# Histidine methyl ester

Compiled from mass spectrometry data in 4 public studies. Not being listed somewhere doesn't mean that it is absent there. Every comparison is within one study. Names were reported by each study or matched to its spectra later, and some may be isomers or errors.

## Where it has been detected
  skeletal muscle (Bos taurus) [1 study]
  heart (Mus musculus) [1 study]
  colon mucosa (Mus musculus) [1 study]
  right ventricle (Rattus norvegicus) [1 study]

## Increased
  transverse aortic constriction vs sham surgery, both on vehicle — heart tissue of mice — 1.9× (n=4)

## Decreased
  grass-fed (pasture-finished) vs grain-fed — longissimus dorsi muscle (ribeye) of Black Angus cattle — 2.6× (n=8)